## PF3D7_1237200 (Uncharacterized protein) in Plasmodium falciparum [Q8I551]

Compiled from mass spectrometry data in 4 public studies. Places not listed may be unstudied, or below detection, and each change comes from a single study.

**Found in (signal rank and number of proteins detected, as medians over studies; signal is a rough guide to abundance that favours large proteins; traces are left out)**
gametocytes	no. 660 of 4300 (1 study)
cultured cells	no. 740 of 3800 (2 studies, 620 to 860)
asexual blood stage (Plasmodium falciparum with Homo sapiens)	no. 1200 of 5900 (1 study)
cultured cells (Plasmodium falciparum with Homo sapiens)	no. 1400 of 2500 (1 study)